# Anaphase-promoting complex subunit CDC26 (CDC26) in Homo sapiens [Q8NHZ8]

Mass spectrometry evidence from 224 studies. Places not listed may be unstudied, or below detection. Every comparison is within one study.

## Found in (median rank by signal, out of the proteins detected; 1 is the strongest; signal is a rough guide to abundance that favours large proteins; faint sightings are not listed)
  hESC-derived organoids | no. 1400 of 7200 (1 study)
  melanoma tumor | no. 1200 of 2700 (1 study)
  MO3.13 cells | no. 1000 of 1700 (1 study)
  aortic smooth muscle cells | no. 2300 of 5300 (1 study)
  RCC4 cells | no. 2600 of 6300 (1 study)
  H460 cells | no. 2600 of 6500 (1 study)
  SK-N-BE(2)-C cells | no. 2200 of 4700 (1 study)
  mobilized peripheral blood CD34+ cells | no. 3000 of 8300 (1 study)
  pancreatic cancer cells | no. 2600 of 6300 (1 study)
  leukemic stem/progenitor cells | no. 3000 of 7800 (1 study)
  NLF cells | no. 2100 of 3600 (1 study)
  K029A cells | no. 2800 of 6300 (1 study)
  colorectal cancer organoids | no. 2800 of 6400 (1 study)
  NT2-D1 cells | no. 2500 of 4800 (1 study)
  stem cell-derived islets | no. 2400 of 4700 (1 study)
  colon cancer cells | no. 2800 of 6100 (1 study)
  telencephalic organoids | no. 2800 of 5900 (1 study)
  EA.hy926 cells | no. 3200 of 7900 (2 studies, 3100 to 3300)
  mammary xenograft tumor (Homo sapiens with Mus musculus) | no. 3300 of 8100 (1 study)
  Huh7 cells | no. 3400 of 8200 (3 studies, 3400 to 6800)
  K562 cells | no. 3200 of 7000 (12 studies, middle half 2200 to 3900)
  DLD-1 cells | no. 3800 of 9300 (2 studies, 2600 to 4900)
  neuroblastoma cells | no. 2400 of 3800 (1 study)
  induced pluripotent stem cells | no. 3500 of 7900 (5 studies, 3200 to 5200)
  peripheral blood mononuclear cells | no. 3200 of 6600 (1 study)
  1BR3-hTERT cells | no. 3400 of 7400 (1 study)
  neural progenitor cells | no. 3500 of 7500 (2 studies, 3400 to 3500)
  A549-ACE2 cells (Homo sapiens with Severe acute respiratory syndrome coronavirus 2) | no. 3100 of 5700 (1 study)
  AC16 cells (Homo sapiens with Severe acute respiratory syndrome coronavirus 2) | no. 2700 of 4400 (1 study)
  HCC1937 cells | no. 2600 of 4100 (1 study)
  A549-ACE2 cells (Homo sapiens with Severe acute respiratory syndrome-related coronavirus) | no. 3100 of 5700 (1 study)
  T24 cells | no. 3200 of 5700 (3 studies, 420 to 6100)
  MCF7 cells | no. 3500 of 6900 (8 studies, middle half 2700 to 4300)
  A375 cells | no. 3700 of 8000 (5 studies, 910 to 6300)
  colon organoids | no. 3700 of 7500 (1 study)
  hTERT RPE-1 cells | no. 3700 of 7800 (2 studies, 2900 to 4600)
  iPSC-derived midbrain progenitor cells | no. 3500 of 6700 (1 study)
  KMS-34 cells | no. 2900 of 4700 (1 study)
  HEK293 cells | no. 3700 of 7500 (10 studies, middle half 2900 to 4200)
  embryonic stem cells | no. 4100 of 9000 (3 studies, 3200 to 4900)
  THP-1 macrophages | no. 3400 of 6300 (2 studies, 2800 to 4100)
  HMy2.C1R cells | no. 3800 of 7700 (1 study)
  T-REx-293 cells | no. 4100 of 8900 (1 study)
  A549-ACE2 cells | no. 3300 of 5700 (1 study)
  RC-K8 cells | no. 3900 of 7800 (1 study)
  MDA-MB-231 cells | no. 4300 of 9300 (4 studies, 2300 to 6000)
  A1847 cells | no. 3000 of 4400 (1 study)
  HFFF-TERT fibroblasts (Homo sapiens with Human betaherpesvirus 5) | no. 4000 of 7800 (1 study)
  iPSC-derived midbrain dopaminergic neurons | no. 3700 of 6800 (2 studies, 3100 to 4400)
  HCT116 cells | no. 3500 of 6100 (5 studies, 2700 to 4400)
  A549 cells (Homo sapiens with Human adenovirus C serotype 5) | no. 3400 of 5600 (1 study)
  NCI-H2030 cells | no. 4100 of 7900 (1 study)
  fibroblasts (Homo sapiens with human cytomegalovirus) | no. 3800 of 6600 (1 study)
  skin organoid epidermis | no. 3900 of 7100 (1 study)
  melanoma cells | no. 4000 of 7400 (1 study)
  SK-MEL-147 cells | no. 4200 of 8000 (1 study)
  A549 cells | no. 4200 of 7900 (9 studies, middle half 3900 to 4800)
  HT-1080 cells | no. 3900 of 6900 (2 studies, 2900 to 5000)
  A549 cells (Homo sapiens with Simian adenovirus Y25 with Severe acute respiratory syndrome coronavirus 2) | no. 3800 of 6400 (1 study)
  pancreas | no. 3700 of 6200 (1 study)
  fibroblasts | no. 3700 of 6000 (2 studies, 3100 to 4300)
  RPMI-8226 cells | no. 3700 of 6200 (2 studies, 2800 to 4700)
  A431 cells | no. 4200 of 7900 (1 study)
  endothelial colony forming cells | no. 4300 of 8300 (1 study)
  HEK293T cells | no. 4100 of 7200 (9 studies, middle half 3400 to 4900)
  LPS141 cells | no. 4400 of 8200 (1 study)
  OVCAR-8 cells | no. 3900 of 6600 (1 study)
  BLM cells | no. 4200 of 7700 (1 study)
  HEK293 Flp-In cells | no. 4400 of 8400 (1 study)
  pelvis | no. 3600 of 5400 (1 study)
  GAMG cells | no. 4100 of 7000 (2 studies, 3400 to 4700)
  dermal microvascular endothelial cells | no. 3900 of 6500 (1 study)
  cancer cell lines | no. 4200 of 7300 (1 study)
  dermal fibroblasts | no. 3900 of 6300 (2 studies, 2300 to 5500)
  U1 cells (Homo sapiens with Human immunodeficiency virus 1) | no. 4000 of 6400 (1 study)
  BT-549 cells | no. 4300 of 7500 (1 study)
  RKO cells | no. 4300 of 7400 (1 study)
  skin fibroblasts | no. 4100 of 6700 (2 studies, 3000 to 5200)
  fibroblasts (Homo sapiens with Murine respirovirus) | no. 4300 of 7300 (1 study)
  SKOV3-IP1 cells | no. 4000 of 6300 (1 study)
  embryoid bodies | no. 4800 of 9000 (1 study)
  SW480 cells | no. 4400 of 7500 (2 studies, 3500 to 5200)
  SK-MEL-2 cells | no. 4500 of 8000 (1 study)
  U2OS cells | no. 4400 of 7500 (4 studies, 3300 to 5300)
  pluripotent stem cells | no. 3800 of 5600 (1 study)
  T cells | no. 3700 of 5400 (1 study)
  HFFF-TERT fibroblasts | no. 4200 of 6900 (2 studies, 3200 to 5200)
  vertebra | no. 3900 of 5700 (1 study)
  THP-1 macrophages (Homo sapiens with Vaccinia virus) | no. 4400 of 7200 (1 study)
  HFFF-TERT fibroblasts (Homo sapiens with Vaccinia virus) | no. 4300 of 6900 (2 studies, 3300 to 5300)
  CD4+ T cells | no. 4500 of 7700 (1 study)
  A-498 cells | no. 4400 of 7400 (1 study)
  SUM159PT cells | no. 4300 of 6800 (2 studies, 4100 to 4400)
  HaCaT cells | no. 4800 of 8400 (3 studies, 4600 to 5900)
  JeKo-1 cells | no. 3900 of 5500 (1 study)
  Jurkat cells | no. 4500 of 7500 (5 studies, 1800 to 5000)
  AGS cells | no. 4200 of 6500 (2 studies, 3600 to 4800)
  U937 cells | no. 4200 of 6400 (1 study)
  MCF7 and T47D cells | no. 4600 of 7400 (1 study)
  lymphoma cell lines | no. 5100 of 9100 (1 study)
  aortic endothelial cells | no. 4900 of 8600 (1 study)
  MCF10A cells | no. 4900 of 8400 (2 studies, 4200 to 5500)
  lung endothelial cells | no. 4900 of 8500 (1 study)
  HUVEC | no. 4900 of 8500 (3 studies, 4100 to 5100)
  brain endothelial cells | no. 5000 of 8500 (1 study)
  U-87 MG cells | no. 4800 of 7900 (2 studies)
  SNU-423 cells | no. 4400 of 6600 (1 study)
  HepG2 cells | no. 4900 of 8200 (6 studies, 4100 to 5800)
  AC16 cells | no. 4400 of 6500 (2 studies, 4300 to 4500)
  SNU-C5 cells | no. 4800 of 8000 (1 study)
  SH-SY5Y cells | no. 4700 of 7500 (9 studies, middle half 4400 to 5100)
  iPSC-derived cardiomyocytes | no. 4400 of 6500 (3 studies, 3300 to 5800)
  PANC-1 cells | no. 4900 of 8200 (2 studies, 4300 to 5600)
  WM239A cells | no. 4600 of 7100 (1 study)
  Flp-In 293 cells | no. 4800 of 7700 (1 study)
  T-ALL cells | no. 4700 of 7500 (1 study)
  glioblastoma cells | no. 5100 of 8700 (2 studies, 4600 to 5600)
  NCI-H1975 cells | no. 4900 of 7900 (1 study)
  kidney endothelial cells | no. 5100 of 8500 (1 study)
  liver endothelial cells | no. 5100 of 8400 (1 study)
  Ramos cells | no. 4500 of 6600 (1 study)
  SNU-C5 cells (Homo sapiens with Escherichia coli) | no. 5400 of 9100 (1 study)
  colorectal tumor | no. 5600 of 10000 (1 study)
  cardiac endothelial cells | no. 5200 of 8400 (1 study)
  HaCaT cells (Homo sapiens with Human alphaherpesvirus 1) | no. 4600 of 6600 (1 study)
  KYSE-270 cells | no. 5100 of 8300 (1 study)
  EBC-1 cells | no. 4800 of 7100 (1 study)
  MEG-01 cells | no. 4900 of 7400 (1 study)
  22Rv1 cells | no. 4900 of 7300 (1 study)
  kidney tubulointerstitium | no. 4700 of 6800 (1 study)
  blood outgrowth endothelial cells | no. 5300 of 8300 (1 study)
  lentoid bodies | no. 5400 of 8700 (1 study)
  renal proximal tubular epithelial cells (Homo sapiens with BK polyomavirus) | no. 5000 of 7500 (1 study)
  HAP1 cells | no. 5400 of 8500 (2 studies, 5100 to 5600)
  urothelial cells | no. 5000 of 7500 (1 study)
  LP-1 cells | no. 5300 of 8100 (1 study)
  urothelial cells (Homo sapiens with BK polyomavirus) | no. 5100 of 7500 (1 study)
  microglia | no. 5000 of 7200 (1 study)
  OVCAR-3 cells | no. 5500 of 8700 (2 studies, 5100 to 5900)
  renal proximal tubular epithelial cells | no. 5200 of 7500 (1 study)
  prostate cancer cells | no. 5900 of 9600 (1 study)
  MD55A3 cells | no. 5300 of 7700 (1 study)
  NALM-6 cells | no. 5500 of 8100 (1 study)
  SU.86.86 cells | no. 5400 of 7900 (1 study)
  OPM-2 cells | no. 5500 of 8100 (1 study)
  Mast97 cells | no. 5700 of 8700 (1 study)
  SEM cells | no. 5600 of 8100 (1 study)
  PC-3 cells | no. 5600 of 8300 (2 studies, 5200 to 6100)
  HT-29 cells | no. 6100 of 9400 (2 studies, 5800 to 6400)
  foreskin fibroblasts | no. 6100 of 9000 (1 study)
  iPSC-derived macrophages | no. 6200 of 9100 (1 study)
  Merkel cell carcinoma xenograft tumor (Homo sapiens with Mus musculus) | no. 7300 of 11000 (1 study)
  LS180 cells | no. 7500 of 11000 (1 study)

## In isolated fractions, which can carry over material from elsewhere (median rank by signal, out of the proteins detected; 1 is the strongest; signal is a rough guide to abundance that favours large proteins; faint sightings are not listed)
  HEK293 cells, nucleoplasm | no. 940 of 4000 (1 study)
  HEK293 cells, chromatin | no. 1300 of 4500 (1 study)

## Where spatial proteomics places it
  nucleus | U2OS cells, NCI-H727 cells

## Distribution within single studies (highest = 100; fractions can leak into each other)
  haematopoietic and lymphoid cancer cell lines 100, upper aerodigestive tract cancer cell lines 74, kidney cancer cell lines 66, large intestine cancer cell lines 65, down to thyroid cancer cells 37
  embryonic stem cells 100, embryoid bodies 73, foreskin fibroblasts 41
  embryonic stem cells 100, embryoid bodies 72, foreskin fibroblasts 40
  PLC/PRF/5 cells 100, PH5CH hepatocytes 78, SNU-387 cells 73, SNU-182 cells 66, down to HLE cells 31
  PLC/PRF/5 cells 100, PH5CH cells 77, SNU-387 cells 72, SNU-182 cells 66, down to HLE cells 31

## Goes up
  PR8 wild-type influenza A virus infection vs mock [human A549 cells]: 1.7× (n=6)
  EBV infection (4 days) vs uninfected [primary B cells isolated from human peripheral blood and cultured]: 1.4× (n=3)
  EBV infection (7 days) vs uninfected [primary B cells isolated from human peripheral blood and cultured]: 1.3× (n=3)
  orthochromatic stage vs polychromatophilic stage [FACS-sorted erythroid cells from in vitro differentiation of human CD34+ hematopoietic stem and progenitor cells]: 1.5× (n=4)
  cycloheximide (100 µg/ml, 24 h) vs DMSO [human HEK293 cells]: 1.3× (n=3)
  iPSC 201B7 vs parental dermal fibroblasts [human induced pluripotent stem cells 201B7 vs human dermal fibroblasts HDF1388 in culture]: 2.2× (n=3)

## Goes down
  cortical organoids (IDMA medium) vs undifferentiated iPSCs [10-week cortical organoids differentiated from human induced pluripotent stem cells vs human induced pluripotent stem cells (UCLiOO017-A-1 line)]: quantified only in iPSC (n=3)
  14 days of differentiation (PBS) vs undifferentiated [human neural stem cells differentiated in culture for 14 days vs human neural stem cells in culture]: 1.7× (n=3)
  embryoid body differentiation vs undifferentiated stem cells [embryoid bodies differentiated from human H9 embryonic stem cells vs human H9 embryonic stem cells]: 1.3× (n=3)
  embryoid body differentiation vs undifferentiated stem cells [embryoid bodies differentiated from human HS980 embryonic stem cells vs human HS980 embryonic stem cells]: 1.4× (n=3)
  MG132 vs DMSO in complete medium [human HEK293T cells]: 1.8× (n=4)
  MG132 vs DMSO in cysteine-free medium [human HEK293T cells]: 1.7× (n=4)
  day 4 vs day 0 of neuronal differentiation [H9 human embryonic stem cells differentiating into induced neurons by NGN2 induction]: 1.4× (n=2)
  day 8 vs day 0 of neuronal differentiation [H9 human embryonic stem cells differentiating into induced neurons by NGN2 induction]: 1.4× (n=2)
  day 10 vs day 0 of neuronal differentiation [H9 human embryonic stem cells differentiating into induced neurons by NGN2 induction]: 1.4× (n=2)
  day 12 vs day 0 of neuronal differentiation [H9 human embryonic stem cells differentiating into induced neurons by NGN2 induction]: 1.3× (n=2)
  day 7 of neuronal induction vs undifferentiated iPSCs [human iPSC-derived cells carrying doxycycline-inducible NGN2, cultured feeder-free]: 1.6× (n=3)
  day 7 of neuronal differentiation vs undifferentiated iPSCs [human KOLF2.1J iPSCs differentiated into neurons in culture]: 1.8× (n=5)
  day 14 of neuronal differentiation vs undifferentiated iPSCs [human KOLF2.1J iPSCs differentiated into neurons in culture]: 1.6× (n=5)
  day 21 of neuronal differentiation vs undifferentiated iPSCs [human KOLF2.1J iPSCs differentiated into neurons in culture]: 2.6× (n=5)
  day 5 vs day 0 of doxycycline-induced NGN3 differentiation [human NGN3-inducible iPSC-derived neurons (NGN3m line) differentiated in culture]: quantified only in Day 0 (n=3)
  day 4 of differentiation vs day 0 iPSCs [human Ff-I01 iPSCs differentiated into hepatocyte-like cells in 2D culture]: 1.6× (n=2)
  day 7 of differentiation vs day 0 iPSCs [human Ff-I01 iPSCs differentiated into hepatocyte-like cells in 2D culture]: 2.1× (n=3)
  day 9 of differentiation vs day 0 iPSCs [human Ff-I01 iPSCs differentiated into hepatocyte-like cells in 2D culture]: 2.1× (n=3)
  day 11 of differentiation vs day 0 iPSCs [human Ff-I01 iPSCs differentiated into hepatocyte-like cells in 2D culture]: 2× (n=3); this study has 3 more such comparisons
  LIN28A overexpression vs empty vector [human K562 cells stably transduced with a lentiviral vector]: 1.8× (n=3)
  palbociclib (7 days) vs DMSO [serum-free culture medium of human MDA-MB-231 breast cancer cells]: 1.5× (n=3)
  10 µM TBBPA vs DMSO (8 days) [in vitro differentiated human SGBS adipocytes]: 1.5× (n=4)
  500 nM decitabine vs untreated [human SKOV3-IP1 ovarian cancer cells]: 1.8× (n=3)

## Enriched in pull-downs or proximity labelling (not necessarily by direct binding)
  anti-IGF2BP3 pull-down vs control IgG, DMSO vehicle [anti-IGF2BP3 or control IgG immunoprecipitates from human HCT116 cells]: quantified only in IGF2BP3 DMSO (n=3)
  anti-IGF2BP3 pull-down vs control IgG, tunicamycin [anti-IGF2BP3 or control IgG immunoprecipitates from human HCT116 cells]: quantified only in IGF2BP3 tunicamycin (n=3)
  anti-IGF2BP3 pull-down with RNase wash vs control IgG, DMSO vehicle [anti-IGF2BP3 or control IgG immunoprecipitates from human HCT116 cells]: quantified only in IGF2BP3 DMSO RNase (n=3)
  ubiquitin pull-down vs empty beads [Strep-Tactin pull-downs from human HEK293T cell lysate]: 4× (n=3)
  H1.2 pull-down vs beads only [Strep-tag pull-downs from human HEK293T cell lysate with recombinant H1.2 bait vs Strep-tag pull-downs from human HEK293T cell lysate with no bait protein]: 7.8× (n=3)
  PSMA4-BirA* pull-down vs BirA* alone [streptavidin pull-downs from human HEK293T (Flp-In T-REx 293) cells with tetracycline-induced expression of the biotin ligase BirA*, grown with biotin]: 3.3× (n=4)
  PSMC2-BirA* pull-down vs BirA* alone [streptavidin pull-downs from human HEK293T (Flp-In T-REx 293) cells with tetracycline-induced expression of the biotin ligase BirA*, grown with biotin]: 4.7× (n=4)
  nucleosome pull-down vs empty beads [streptavidin-bead pull-downs from human HEK293T cell lysate]: quantified only in nucleosome (n=3)
  chromatosome (unmodified H1.2) pull-down vs empty beads [streptavidin-bead pull-downs from human HEK293T cell lysate]: quantified only in chromatosome unmodified (n=3)
  HA-FBXO31(ΔF-box, D334N) pull-down vs no-bait control, untreated cells [anti-HA pull-downs from FBXO31-knockout human HEK293T cells expressing HA-FBXO31(ΔF-box, D334N) vs FBXO31-knockout human HEK293T cells without HA-tagged bait, anti-HA pull-downs]: quantified only in D334N IP (n=3)
  RPA70 pull-down vs IgG control [anti-RPA70 immunoprecipitates from FACS-sorted G1-phase human U-2 OS FUCCI cells vs anti-IgG control immunoprecipitates from FACS-sorted G1-phase human U-2 OS FUCCI cells]: quantified only in RPA70 IP (n=4)

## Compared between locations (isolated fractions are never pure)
  membrane/organelle fraction vs cytosol, resting cells [Homo sapiens CD4+ T cells]: 2.3× lower (n=3)
  foreskin fibroblasts vs H9 embryonic stem cells [Homo sapiens]: 2.4× lower (n=3)
  foreskin fibroblasts vs HS980 embryonic stem cells [Homo sapiens]: 2.5× lower (n=3)
  HLE cells vs PH5CH hepatocytes [Homo sapiens]: 2.1× lower (n=3)

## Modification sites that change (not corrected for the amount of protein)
  S42 phosphorylation (Q8NHZ8): CRP-XL (10 µg/ml, 5 min) vs resting [washed blood platelets from healthy adult volunteers]: 1.7× lower (n=5)
  S42 phosphorylation (Q8NHZ8): 10% serum (10 min) vs untreated [human cardiac myocytes (HCM) in culture]: 1.9× lower (n=4)
  S42 phosphorylation (Q8NHZ8): 10% serum (10 min) vs untreated [human HaCaT cells]: 1.7× higher (n=4)
  S42 phosphorylation (Q8NHZ8): 8 days vs 0 min of differentiation [human pluripotent stem cells differentiating into cerebral organoids]: 1.3× lower (n=4)
  S78 phosphorylation (Q8NHZ8): 10% serum (10 min) vs untreated [human DLD-1 cells]: 8.2× lower (n=4)
  S78 phosphorylation (Q8NHZ8): Salmonella infection (30 min) vs uninfected [human HCT116 cells]: 1.6× higher (n=3)
  S82 phosphorylation (Q8NHZ8): MRTX1257 (24 h) vs DMSO [human MIA PaCa-2 pancreatic cancer cells]: 2.2× higher (n=4)
  S82 phosphorylation (Q8NHZ8): vvDD-IL2 vaccinia virus infection vs mock [human PANC-1 pancreatic carcinoma cells]: 1.5× higher (n=4)
  S82 phosphorylation (Q8NHZ8): okadaic acid vs untreated [human retinal pigment epithelial cells]: 1.8× higher (n=3)